adk (Adenylate kinase), Pseudomonas aeruginosa [Q9HXV4]

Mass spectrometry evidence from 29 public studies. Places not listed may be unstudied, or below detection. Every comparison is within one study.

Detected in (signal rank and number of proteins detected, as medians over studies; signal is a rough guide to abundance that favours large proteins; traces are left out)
* intracellular in epithelial cells (Pseudomonas aeruginosa with Homo sapiens); no. 240 of 4200 (1 study)
* cultured cells; no. 190 of 2400 (23 studies, middle half 86 to 270)
* cultured cells (Pseudomonas aeruginosa with Pseudomonas phage WCHPA-P1); no. 410 of 3400 (1 study)
* cultured cells (Pseudomonas aeruginosa with Pseudomonas phage phiKZ); no. 540 of 3000 (2 studies, 230 to 850)
* pellicle biofilm; no. 930 of 1800 (1 study)

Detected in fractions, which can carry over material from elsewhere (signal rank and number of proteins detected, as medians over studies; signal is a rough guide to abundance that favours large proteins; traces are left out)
* cultured cells, soluble fraction; no. 120 of 2200 (1 study)
* cultured cells, membranes; no. 210 of 3600 (1 study)
* cultured cells, cell surface; no. 120 of 930 (1 study)

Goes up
* Pseudomonas aeruginosa UCBPP-PA14 cells in MOPS minimal medium; nutrient-replete growth vs 48 h nitrogen starvation: 3.4× (n=4)

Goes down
* Pseudomonas aeruginosa clinical isolate LESB58 grown in cation-adjusted Mueller-Hinton broth; carbenicillin (4 h) vs untreated 4 h control: 2.1× (n=4)
* Pseudomonas aeruginosa cultured in LB medium to early stationary phase; oxaborole-resistant mutant 5 vs wild type: 1.5× (n=4)
* Pseudomonas aeruginosa cultured in LB medium to early stationary phase; oxaborole-resistant mutant 7 vs wild type: 1.5× (n=4)
* Pseudomonas aeruginosa cultured in LB medium to early stationary phase; oxaborole-resistant mutant 11 vs wild type: 1.6× (n=4)
* Pseudomonas aeruginosa PA14 liquid cultures; 6 h vs 1 h of growth: 1.5× (n=4)